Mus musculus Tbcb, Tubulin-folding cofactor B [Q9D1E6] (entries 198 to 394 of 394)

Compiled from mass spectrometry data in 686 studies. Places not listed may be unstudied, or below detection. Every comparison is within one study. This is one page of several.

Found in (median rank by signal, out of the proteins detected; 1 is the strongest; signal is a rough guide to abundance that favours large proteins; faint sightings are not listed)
hippocampal graft (Homo sapiens with Mus musculus)  no. 2200 of 7600 (1 study)
glomerular endothelial cells  no. 1600 of 4000 (1 study)
muscle satellite cells  no. 1300 of 2700 (1 study)
colonic mucus  no. 1000 of 1500 (1 study)
fibroblasts  no. 2100 of 6400 (2 studies, 2000 to 2200)
metaphase II oocytes  no. 1100 of 1600 (1 study)
pre-B cells  no. 1400 of 3000 (2 studies, 1300 to 1600)
pelvis  no. 2100 of 6100 (1 study)
medial prefrontal cortex  no. 1300 of 2400 (1 study)
tibialis anterior muscle  no. 1400 of 2800 (1 study)
pericytes  no. 1900 of 5000 (1 study)
C2C12 myotubes  no. 1600 of 3700 (4 studies, 750 to 3000)
olfactory bulb  no. 1600 of 3600 (3 studies, 1500 to 1900)
spinal cord stem cell cultures  no. 1900 of 4900 (1 study)
liver  no. 1900 of 5200 (69 studies, middle half 1600 to 2300)
alveolar macrophages  no. 1700 of 4000 (1 study)
cortical thymic epithelial cells  no. 1500 of 2900 (1 study)
synovial fluid  no. 1200 of 2000 (1 study)
Th17 cells  no. 1800 of 4600 (2 studies, 1800 to 1900)
dentate gyrus granule cell layer  no. 1700 of 3700 (1 study)
Paneth cells (Mus musculus with Salmonella enterica)  no. 1800 of 4600 (1 study)
saliva  no. 1400 of 2700 (1 study)
Ba/F3 cells  no. 1900 of 4900 (3 studies, 1600 to 2000)
Paneth cells  no. 1900 of 4600 (1 study)
primary myoblasts  no. 2000 of 5000 (2 studies, 1700 to 2200)
primary hepatocytes  no. 1900 of 4900 (2 studies, 1900 to 2000)
late 2-cell embryo  no. 2000 of 5200 (2 studies, 1400 to 2600)
spleen B cells  no. 2100 of 5900 (2 studies, 2100 to 2200)
neural retina  no. 2200 of 6200 (2 studies, 2000 to 2300)
activated splenocytes  no. 2000 of 5000 (1 study)
mIMCD-3 cells  no. 2000 of 5100 (2 studies, 1400 to 2600)
AML12 cells  no. 1800 of 4100 (3 studies, 770 to 1900)
NCU10K cells  no. 1700 of 3600 (1 study)
bone marrow-derived dendritic cells  no. 1600 of 3200 (1 study)
intestinal crypts  no. 1800 of 4100 (1 study)
blood myeloid cells  no. 2200 of 6000 (1 study)
astrocytes  no. 2400 of 6800 (2 studies, 1600 to 3200)
skin  no. 1500 of 2700 (3 studies, 1100 to 1900)
small intestine epithelium  no. 1900 of 4200 (2 studies, 1700 to 2100)
mammary tumor cells  no. 1500 of 2800 (2 studies, 1300 to 1700)
iKras PDAC cells  no. 2100 of 5100 (1 study)
cardiac endothelial cells  no. 1400 of 2100 (1 study)
brown adipose tissue  no. 2200 of 5300 (7 studies, 370 to 2600)
rectus femoris muscle  no. 1600 of 2700 (1 study)
forearm bone  no. 2400 of 6400 (1 study)
reprogrammed hepatocytes  no. 1900 of 3800 (1 study)
LM3 cells  no. 2300 of 5800 (1 study)
reticulocytes  no. 1400 of 2000 (1 study)
B cells  no. 2400 of 6000 (3 studies, 1500 to 3700)
muscle-tendon junction  no. 1800 of 3400 (1 study)
brain endothelial cells  no. 2000 of 4300 (5 studies, 360 to 2600)
Pfa1 embryonic fibroblasts  no. 1600 of 2800 (1 study)
lung fibroblasts  no. 2600 of 7100 (1 study)
colon (Mus musculus with Citrobacter rodentium)  no. 2200 of 4700 (1 study)
bone marrow pro/pre-B cells  no. 2000 of 4200 (1 study)
alveolar type 2 cells  no. 1900 of 3700 (1 study)
muscle  no. 1900 of 3500 (2 studies, 1400 to 2300)
calvaria  no. 2100 of 4600 (1 study)
spleen T cells  no. 1800 of 3300 (1 study)
prostate  no. 1800 of 3100 (2 studies, 1600 to 2000)
hepatoma cells  no. 3000 of 8600 (1 study)
blastocyst  no. 2100 of 4400 (3 studies, 1400 to 3600)
bone marrow-derived macrophages (Mus musculus with Mycobacterium avium)  no. 1500 of 2100 (1 study)
tendon  no. 1900 of 3600 (1 study)
bone marrow monocytes  no. 2100 of 4100 (1 study)
forepaw  no. 1900 of 3500 (1 study)
mixed forebrain culture  no. 1900 of 3300 (1 study)
gastrocnemius muscle  no. 2000 of 3800 (4 studies, 1400 to 2400)
4-cell embryo  no. 2000 of 3600 (2 studies, 1300 to 2700)
naive CD8+ T cells  no. 2300 of 4700 (2 studies, 2000 to 2500)
hepatocytes  no. 2100 of 3900 (5 studies, 720 to 3900)
preMegE bone marrow progenitors  no. 2200 of 4200 (1 study)
sperm  no. 2300 of 4600 (2 studies, 1900 to 2700)
sublingual gland  no. 2100 of 3900 (1 study)
small intestine  no. 2700 of 6000 (2 studies, 2300 to 3000)
KPK cells  no. 2100 of 3700 (1 study)
intestinal epithelial cells  no. 3000 of 7300 (1 study)
kidney medullary cells  no. 2300 of 4200 (1 study)
colon epithelial cells  no. 2800 of 5800 (4 studies, 1300 to 3700)
osteoclasts  no. 2200 of 3400 (1 study)
skin fibroblasts  no. 2700 of 5400 (1 study)
morula  no. 2400 of 4300 (2 studies, 1600 to 3200)
MIN6 cells  no. 3400 of 8300 (1 study)
intestinal organoids  no. 2800 of 5300 (2 studies, 2400 to 3100)
ML-1 cells  no. 3200 of 7000 (1 study)
dentate gyrus  no. 2400 of 3800 (2 studies, 1800 to 2900)
cortical GFP-negative cells  no. 2400 of 3900 (2 studies, 2100 to 2700)
circle of Willis  no. 2500 of 4000 (1 study)
preCFU-E bone marrow progenitors  no. 2600 of 4400 (1 study)
submandibular gland  no. 2500 of 3900 (1 study)
gastric epithelial cells  no. 2800 of 4400 (1 study)
liver endothelial cells  no. 2800 of 4100 (1 study)
colon epithelium (Mus musculus with Citrobacter rodentium)  no. 4000 of 6300 (1 study)

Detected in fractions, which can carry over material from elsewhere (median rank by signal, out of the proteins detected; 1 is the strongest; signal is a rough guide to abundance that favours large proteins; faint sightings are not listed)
retina photoreceptor segments, photoreceptor segments  no. 280 of 3000 (1 study)
bone marrow neutrophils, neutrophil extracellular traps  no. 520 of 4600 (1 study)
brain microvessels, microvascular fragments  no. 810 of 9100 (1 study)
bone marrow, cytoplasm  no. 760 of 7300 (1 study)
stem cells, chromatin  no. 580 of 4300 (1 study)
bone marrow neutrophils, neutrophil extracellular traps (Mus musculus with SFTS virus)  no. 670 of 4200 (1 study)
cortical cultures, culture medium (Mus musculus with Human alphaherpesvirus 1)  no. 570 of 2600 (1 study)
cerebral cortex, cytosol  no. 1000 of 8200 (1 study)
hippocampus, cytosol  no. 1000 of 7800 (1 study)
gonadal white adipocytes, culture medium  no. 950 of 6900 (1 study)
heart left ventricle, soluble fraction  no. 720 of 3800 (1 study)
C2C12 cells, cytoplasm  no. 980 of 6900 (1 study)
cortical neuron neurites, neurites  no. 800 of 4500 (1 study)
liver, post-nuclear supernatant  no. 730 of 3800 (1 study)
embryonic fibroblasts, cytoplasm  no. 540 of 2000 (1 study)
retina outer nuclear layer, outer nuclear layer  no. 770 of 3200 (1 study)
cortical neuron soma, soma  no. 1100 of 5800 (1 study)
cancer-associated fibroblasts, culture medium  no. 870 of 3400 (1 study)
hepatic stellate cells, cytosol  no. 860 of 3100 (1 study)
embryonic stem cells, nucleus  no. 1000 of 4200 (1 study)
MH-S cells, extracellular vesicles  no. 1100 of 4300 (1 study)
gastrocnemius muscle, soluble fraction  no. 1100 of 4300 (1 study)
astrocytes, culture medium  no. 1000 of 3400 (1 study)
small intestinal epithelial cells, cytosol  no. 1300 of 4900 (1 study)
bone marrow, membranes  no. 1900 of 8500 (1 study)
hippocampus, synaptosomes  no. 1700 of 6600 (2 studies, 1100 to 2200)
cerebral cortex, synaptosomes  no. 1900 of 8100 (1 study)
striatum, synaptosomes  no. 1900 of 7800 (1 study)
cerebral cortex, synaptoneurosomes  no. 2200 of 8600 (1 study)
lung, nuclear extract  no. 2100 of 7400 (1 study)

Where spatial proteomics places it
cytosol  E14TG2a cells
cytoplasm  liver

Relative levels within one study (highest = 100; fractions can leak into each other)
brain 100, liver 53, kidney 49
thymus 100, spleen 80, lung 34
late 1-cell embryo 100, MII oocytes 91, 4-cell embryo 65, late 2-cell embryo 62, down to morula 47
brain 100, kidney 61, liver 49
heart 100, brain 81, skeletal muscle 67, gonadal adipose tissue 56, down to small intestine 13
dorsal spinal cord 100, dorsal root ganglion 70, paw skin 37, sciatic nerve 37
fractions of neural stem cells: cytosol 100, whole 46, nucleus 4
fractions of 4T1 cells: motile vesicles 100, small extracellular vesicles 82, large extracellular vesicles 55, blebbisomes 51, down to 2800 g pellet 15

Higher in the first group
LPS + IL-4 stimulation vs naive [primary B cells from mouse lymph nodes, activated in culture]: 3.4× (n=3)
activated vs naive [primary B cells from mouse lymph nodes]: 2.8× (n=3)
LPS and IL-4 (24 h) vs naive [CD19+ B cells sorted from lymph nodes of adult C57BL/6 mice]: 1.7× (n=3)
anti-CD40 + IL-4 (40 h) vs naive [B cells purified from lymph nodes of adult C57BL/6 mice]: 1.6× (n=3)
anti-IgM + anti-CD40 + IL-4 (40 h) vs naive [B cells purified from lymph nodes of adult C57BL/6 mice]: 1.7× (n=3)
anti-IgM + IL-4 (40 h) vs naive [B cells purified from lymph nodes of adult C57BL/6 mice]: 1.8× (n=3)
heterozygous Chchd10 mutant knock-in vs wild type [heart tissue of mice]: 1.7× (n=4)
Pam3CSK4 (100 ng/mL, 6 h) vs untreated [immortalized bone-marrow-derived macrophages from mice]: 1.6× (n=3)
extracellular Kdo2-lipid A (1 ng/mL, 24 h) vs untreated [immortalized bone-marrow-derived macrophages from mice]: 1.6× (n=3)
transfected Kdo2-lipid A (1 ng/mL, 24 h) vs untreated [immortalized bone-marrow-derived macrophages from mice]: 1.5× (n=3)
Pam3CSK4 priming then transfected Kdo2-lipid A vs untreated [immortalized bone-marrow-derived macrophages from mice]: 2× (n=3)
Pam3CSK4 priming then transfected lipid IVa vs untreated [immortalized bone-marrow-derived macrophages from mice]: 2× (n=3)
postnatal day 1 vs embryonic day 15.5, wild type [whole lenses of postnatal day 1 C57BL/6J mice vs whole lenses of embryonic day 15.5 C57BL/6J mice]: 1.7× (n=3)
4 weeks vs 1 week of age [liver of C57BL/6J mice]: 1.5× (n=10)
hepatocyte Tsc1 knockout with RagA GTP vs wild type [livers of adult female mice after 24 h fasting]: 1.4× (n=4)
hepatocyte-specific Atg7 knockout vs control [cytoplasmic fraction of livers from 3-month-old C57BL/6 mice]: 2.2×
LPS vs saline control [lung of adult male C57BL/6 mice]: 1.8× (n=3)
postnatal day 5 vs day 2 [oocytes isolated from mouse ovaries]: 2.4× (n=6)
24 h 2D culture of primary hepatocytes vs whole liver [primary hepatocytes isolated from liver of adult male C57BL/6NTac mice and 2D-cultured vs liver of adult male C57BL/6NTac mice]: 1.5× (n=8)
IFN-γ activation vs resting [phagosomes isolated from RAW264.7 mouse macrophages]: quantified only in IFN-γ (n=3)

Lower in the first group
TLR9 ligand added vs none, in wild-type B cells stimulated with anti-IgM and anti-CD40 [splenic CD23+ B cells from mice, purified and stimulated in vitro]: 1.4× (n=4)
TLR9 ligand added vs none, in Rock1 knockout B cells stimulated with anti-IgM and anti-CD40 [splenic CD23+ B cells from mice, purified and stimulated in vitro]: 1.5× (n=4)
blastocyst vs full-grown oocyte [blastocysts from C57BL/6J female x PWK/PhJ male mice, cultured in vitro from 8-cell embryos vs full-grown oocytes of C57BL/6J female mice]: 2.5× (n=2)
4 weeks vs 1 week of age [brain of C57BL/6J mice]: 1.7× (n=9)
CD3/CD28 activation for 48 h vs non-stimulated, empty vector [primary CD4+ T cells from mice transduced with an empty vector]: 1.6× (n=4)
wild-type C. rodentium-attached cells (6 dpi) vs uninfected [EpCAM+ colonic epithelial cells sorted from distal colon of C57BL/6 mice]: 1.5× (n=3)
CRM12 C. rodentium-attached cells (6 dpi) vs uninfected [EpCAM+ colonic epithelial cells sorted from distal colon of C57BL/6 mice]: 1.9× (n=3)
C. rodentium-attached vs non-attached cells, CRM12 infection at 6 dpi [EpCAM+ colonic epithelial cells sorted from distal colon of C57BL/6 mice]: 1.5× (n=3)
CYLD-deficient vs wild-type, day 3 of reprogramming [mouse embryonic fibroblasts and early iPSC colonies during reprogramming with Yamanaka factors]: 2.1× (n=3)
CYLD-deficient vs wild-type, day 4 of reprogramming [mouse embryonic fibroblasts and early iPSC colonies during reprogramming with Yamanaka factors]: 2.6× (n=3)
CHIR99021 only (PD0325901 withdrawn) for 3 days vs 2iL [mouse E14Tg2a embryonic stem cells]: 1.6× (n=3)
late 2-cell embryo vs late 1-cell embryo [mouse oocytes and preimplantation embryos]: 1.5× (n=3)
K6W-Ub transgenic vs wild type, at postnatal day 1 [whole lenses of postnatal day 1 C57BL/6J mice]: 1.4× (n=3)
450 mOsm/l medium vs 350 mOsm/l control, both at 37 °C [quiescent primary lung fibroblasts from mice, grown to confluence in culture]: 1.4× (n=2)
osmotic stress (sucrose 450 mosm/L, 24 h) vs control medium, both mock transfected [mouse embryonic fibroblast (MEF) cells]: 2.1× (n=5)
osmotic stress (sucrose 450 mosm/L, 24 h) vs control medium, both Bpgm knockdown [mouse embryonic fibroblast (MEF) cells]: 1.8× (n=5)
smooth muscle-specific LRP1 knockout vs wild type [superior mesenteric artery of 14-week-old mice]: 1.6× (n=4)
hypoxia vs normoxia, wild type [murine T cells]: 1.5× (n=4)

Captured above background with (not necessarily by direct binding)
TUBA4A pull-down vs GFP alone [affinity pull-downs from cultured mouse cells]: 1300× (n=8)
APEX2 labeling vs APEX2-negative control [streptavidin pull-downs from striatum of adult mice with APEX2 expressed in dopaminergic neurons]: quantified only in Str APEX2 (n=4)
APEX2 labeling vs APEX2-negative control [streptavidin pull-downs from ventral midbrain of adult mice with APEX2 expressed in dopaminergic neurons]: quantified only in VM APEX2 (n=4)

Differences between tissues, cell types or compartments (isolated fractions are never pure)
brain capillary fraction vs whole brain lysate [Mus musculus]: 13× lower (n=4)
isolated brain endothelial cells vs full brain tissue [Mus musculus]: 3.1× lower (n=4)
GFP-positive interneurons vs GFP-negative cells, both sham [Mus musculus]: 1.5× higher (n=6)
nuclear extract vs cytosolic fraction [fractions of E14 mouse embryonic stem cells]: 6.7× lower (n=2)
kidney vs brain [Mus musculus]: 2.1× lower (n=2)
kidney vs brain [Mus musculus]: 1.7× lower (n=2)
kidney vs liver, ZT4 [Mus musculus nuclear extract]: 1.6× higher (n=3)
kidney vs liver, ZT10 [Mus musculus nuclear extract]: 1.6× higher (n=3)
liver vs brain [Mus musculus]: 1.9× lower (n=2)
liver vs brain [Mus musculus]: 2.1× lower (n=2)
lung vs liver, ZT7 [Mus musculus nuclear extract]: 2.2× higher (n=3)
nucleus vs whole cell input [mouse neural stem cells]: 12× lower (n=4)
nucleus vs cytosol [mouse neural stem cells]: 27× lower (n=4)
outer nuclear layer vs photoreceptor segments, in control mice [Mus musculus]: 3.6× lower (n=6)
TIS vs parental cell lysate [Mus musculus T-cell blasts]: 2.3× lower (n=3)
exosomes vs parental cell lysate [Mus musculus T-cell blasts]: 1.8× lower (n=3)

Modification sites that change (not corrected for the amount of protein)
S110 phosphorylation (Q9D1E6): dexamethasone vs untreated, both insulin-stimulated [mouse 3T3-L1 adipocytes differentiated in culture]: 1.5× lower (n=4)
S110 phosphorylation (Q9D1E6): quizartinib (24 h) vs untreated [mouse Ba/F3 cells expressing FLT3-ITD with the insertion in the juxtamembrane domain]: 1.5× lower (n=4)
S110 phosphorylation (Q9D1E6): HBSS starvation (1 h) vs fed DMEM, in ULK1-re-expressing cells [ULK1/ULK2 double knockout mouse embryonic fibroblasts]: 2× higher (n=5)
S110 phosphorylation (Q9D1E6): etoposide (0.5 µM, 4 h) vs untreated [mouse embryonic stem cells grown in SILAC medium]: 2.1× lower (n=2)
S150 phosphorylation (Q9D1E6): Ybx1 shRNA knockdown vs non-targeting shRNA [mouse Ba/F3 pro-B cells expressing JAK2 V617F]: quantified only in Ybx1 knockdown (n=4)
S150 phosphorylation (Q9D1E6): pilocarpine-induced status epilepticus vs mock treatment, both 4 h after, diazepam given to both [hippocampus of adult male C57BL/6N mice]: 2.4× higher (n=4)
S150 phosphorylation (Q9D1E6): pilocarpine-induced status epilepticus vs mock treatment, both 24 h after, diazepam given to both [hippocampus of adult male C57BL/6N mice]: 2.1× higher (n=4)